EYA3 Eyes absent homolog, Gallus gallus

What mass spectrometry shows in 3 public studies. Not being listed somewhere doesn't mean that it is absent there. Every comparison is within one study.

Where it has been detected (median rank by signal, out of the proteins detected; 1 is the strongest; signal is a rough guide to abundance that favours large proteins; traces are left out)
- chondrogenic micromass culture  no. 2900 of 5900 (1 study)
- DT40 cells  no. 3500 of 6100 (1 study)
- midbrain  no. 3800 of 5800 (1 study)

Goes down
- day 15 vs day 1 of chondrogenic culture, in chondrogenic micromass cultures from chicken embryonic limb bud chondroprogenitor cells: 2.3x (n=3)